**ADP/ATP translocase (Tc00.1047053506211.160), Trypanosoma cruzi**

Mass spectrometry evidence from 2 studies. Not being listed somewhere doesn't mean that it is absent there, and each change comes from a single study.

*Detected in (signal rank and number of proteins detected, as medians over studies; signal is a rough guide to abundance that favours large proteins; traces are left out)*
amastigotes [no. 26 of 4700 (1 study)]
epimastigotes [no. 56 of 7500 (1 study)]
trypomastigotes [no. 41 of 3400 (1 study)]
cultured cells [no. 100 of 1900 (1 study)]
cultured cells [no. 150 of 1900 (1 study)]